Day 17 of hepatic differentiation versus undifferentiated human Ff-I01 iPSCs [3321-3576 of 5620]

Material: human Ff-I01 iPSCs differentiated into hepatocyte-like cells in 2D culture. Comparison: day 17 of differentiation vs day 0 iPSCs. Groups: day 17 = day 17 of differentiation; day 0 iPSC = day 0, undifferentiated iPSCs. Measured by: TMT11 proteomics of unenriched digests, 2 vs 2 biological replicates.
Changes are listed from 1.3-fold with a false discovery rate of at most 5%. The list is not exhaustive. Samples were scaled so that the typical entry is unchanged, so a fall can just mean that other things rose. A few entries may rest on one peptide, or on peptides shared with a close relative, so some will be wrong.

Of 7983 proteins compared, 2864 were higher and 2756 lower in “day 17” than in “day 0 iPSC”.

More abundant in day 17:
CNIH4: 3.4-fold; MARCHF5: 3.4-fold; PCBD2: 3.4-fold; LOH12CR1: 3.4-fold; CLK4: 3.4-fold; GOLM2: 3.4-fold; MRPS21: 3.4-fold; RAB9A: 3.4-fold; EMC6: 3.4-fold; SLMAP: 3.4-fold; TNFRSF10C: 3.4-fold; DLD: 3.4-fold; HSP90B1: 3.4-fold; DLST: 3.4-fold.
PIGU: 3.4-fold; ENDOD1: 3.4-fold; FAM185A: 3.4-fold; LMBR1: 3.4-fold; PDZD8: 3.4-fold; SFT2D3: 3.4-fold; CPOX: 3.4-fold; LIN7A: 3.4-fold; MRPS18C: 3.4-fold; ACTG1: 3.4-fold; ARL1: 3.4-fold; TMEM68: 3.4-fold; KIF1C: 3.4-fold; ZNF445: 3.4-fold.
PDZD11: 3.4-fold; DNASE2: 3.4-fold; WDR20: 3.4-fold; EMC10: 3.4-fold; CYTH1: 3.3-fold; CYB5B: 3.3-fold; UBE2J1: 3.3-fold; KIAA1217: 3.3-fold; TMEM43: 3.3-fold; TMEM101: 3.3-fold; LIPG: 3.3-fold; PEX11B: 3.3-fold; TAZ: 3.3-fold; TGFB2: 3.3-fold.
PIGQ: 3.3-fold; STXBP6: 3.3-fold; F8W181: 3.3-fold; LRRC8D: 3.3-fold; FAM83B: 3.3-fold; HACD3: 3.3-fold; AUP1: 3.3-fold; EMC1: 3.3-fold; PHF24: 3.3-fold; COL6A2: 3.3-fold; TIMM29: 3.3-fold; CHMP6: 3.3-fold; RNF19A: 3.3-fold; COX5B: 3.3-fold.
SLC30A7: 3.3-fold; PLXNA1: 3.3-fold; PLXND1: 3.3-fold; ZDHHC18: 3.3-fold; NPR2: 3.3-fold; WDR55: 3.3-fold; COX4I1: 3.3-fold; GREM2: 3.3-fold; TOMM70: 3.3-fold; ME2: 3.3-fold; RBMS2: 3.3-fold; BAK1: 3.3-fold; PLCXD3: 3.3-fold; FAM3A: 3.3-fold.
ANXA4: 3.3-fold; POFUT1: 3.3-fold; EARS2: 3.3-fold; ZAP70: 3.3-fold; SNX19: 3.3-fold; ZFAND2B: 3.3-fold; RAB24: 3.3-fold; NUDT6: 3.3-fold; VEZT: 3.3-fold; RNASEL: 3.3-fold; FLVCR1: 3.3-fold; SLC12A6: 3.3-fold; GOLPH3: 3.3-fold; UQCRC1: 3.3-fold.
TIMM22: 3.2-fold; NDUFA12: 3.2-fold; PTPMT1: 3.2-fold; ACTB: 3.2-fold; KIF16B: 3.2-fold; SNAP23: 3.2-fold; SPINT2: 3.2-fold; COPG1: 3.2-fold; NUMB: 3.2-fold; TMX4: 3.2-fold; PROSER2: 3.2-fold; SMARCD3: 3.2-fold; NDUFA2: 3.2-fold; NDUFA5: 3.2-fold.
EFNB1: 3.2-fold; UQCC2: 3.2-fold; COX11: 3.2-fold; AMOTL1: 3.2-fold; PNPT1: 3.2-fold; GNB2: 3.2-fold; KRTCAP3: 3.2-fold; PPOX: 3.2-fold; ATAD1: 3.2-fold; ARHGEF17: 3.2-fold; SPPL2B: 3.2-fold; NDUFV1: 3.2-fold; PBXIP1: 3.2-fold; KIAA1191: 3.2-fold.
DDR1: 3.2-fold; ZDHHC14: 3.2-fold; ZNF614: 3.2-fold; EI24: 3.2-fold; SEC63: 3.2-fold; LAMTOR1: 3.2-fold; ATP6AP2: 3.2-fold; TRIM3: 3.2-fold; PPFIBP2: 3.1-fold; PCBD1: 3.1-fold; PHB1: 3.1-fold; NDUFA10: 3.1-fold; DPM1: 3.1-fold; ATP1A1: 3.1-fold.
PLD1: 3.1-fold; TMEM205: 3.1-fold.

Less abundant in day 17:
ASNSD1: 2.6-fold; WDCP: 2.6-fold; RPL7: 2.6-fold; WDR12: 2.6-fold; STAT3: 2.6-fold; PRMT9: 2.6-fold; CRTC1: 2.6-fold; USP25: 2.6-fold; PLEKHM2: 2.6-fold; TUBG1: 2.6-fold; ZNF608: 2.6-fold; PHLDB1: 2.6-fold; LRSAM1: 2.6-fold; GPCPD1: 2.6-fold; LZTFL1: 2.6-fold.
NELFB: 2.6-fold; CUTA: 2.6-fold; NOLC1: 2.6-fold; EIF2B3: 2.6-fold; CARS1: 2.6-fold; CENPL: 2.6-fold; RWDD1: 2.6-fold; PPP2R1B: 2.6-fold; PRKD3: 2.6-fold; POC5: 2.6-fold; MOCS3: 2.6-fold; FGFR1: 2.6-fold; BUB3: 2.6-fold; DDAH2: 2.6-fold; SLX9: 2.6-fold.
PI4KB: 2.6-fold; DERPC: 2.6-fold; DCP2: 2.6-fold; TNRC6B: 2.6-fold; LZTS1: 2.6-fold; ZFAND3: 2.6-fold; ANKRD40: 2.6-fold; GFUS: 2.6-fold; SRSF2: 2.6-fold; YAP1: 2.6-fold; CLUH: 2.6-fold; MID1: 2.6-fold; CDC26: 2.6-fold; WAPL: 2.6-fold; VPS25: 2.6-fold.
MAGED2: 2.6-fold; LDB1: 2.6-fold; KIAA1143: 2.6-fold; RPS6KB1: 2.6-fold; MED29: 2.6-fold; HOMER1: 2.6-fold; MAP4K3: 2.5-fold; ZNF185: 2.5-fold; MAP3K4: 2.5-fold; GIT1: 2.5-fold; TRAPPC4: 2.5-fold; VAC14: 2.5-fold; KIF7: 2.5-fold; KPNA4: 2.5-fold; SLFN5: 2.5-fold.
MSANTD3: 2.5-fold; AMMECR1: 2.5-fold; BRD2: 2.5-fold; RABGAP1: 2.5-fold; BAG6: 2.5-fold; MPI: 2.5-fold; CKAP5: 2.5-fold; TRAFD1: 2.5-fold; CDC27: 2.5-fold; NTAQ1: 2.5-fold; ZFYVE21: 2.5-fold; PSMD8: 2.5-fold; CSNK2A2: 2.5-fold; GIGYF1: 2.5-fold; ATM: 2.5-fold.
PCGF2: 2.5-fold; PPP4R2: 2.5-fold; RAB3GAP2: 2.5-fold; DYNC1LI1: 2.5-fold; TUBGCP5: 2.5-fold; UBR4: 2.5-fold; USP7: 2.5-fold; CYREN: 2.5-fold; DYNC1I2: 2.5-fold; SH3GL1: 2.5-fold; XRN2: 2.5-fold; ALPL: 2.5-fold; REXO2: 2.5-fold; PXN: 2.5-fold; PAK2: 2.5-fold.
TAB2: 2.5-fold; DNAJC21: 2.5-fold; JARID2: 2.5-fold; XRCC5: 2.5-fold; WDR36: 2.5-fold; KIAA0930: 2.5-fold; ANAPC5: 2.5-fold; DBI: 2.5-fold; ZNRD2: 2.5-fold; PABIR1: 2.5-fold; AIP: 2.5-fold; CDK11B: 2.5-fold; BANF1: 2.5-fold; NUDT4: 2.5-fold; TUBGCP2: 2.5-fold.
PPWD1: 2.5-fold; GLA: 2.5-fold; CNOT4: 2.5-fold; KIN: 2.5-fold; KAT8: 2.5-fold; DCAF1: 2.5-fold; RPL15: 2.5-fold; H2AZ2: 2.5-fold; POLR3B: 2.5-fold; NCK1: 2.5-fold; CLASP1: 2.5-fold; MORC3: 2.5-fold; RAP1GAP2: 2.5-fold; TBCEL: 2.5-fold; WEE1: 2.5-fold.
RC3H1: 2.5-fold; HSPA4L: 2.5-fold; NPM3: 2.5-fold; TUBB3: 2.5-fold; L3MBTL2: 2.5-fold; CECR2: 2.5-fold; RPS6KB2: 2.5-fold; UNC119: 2.5-fold.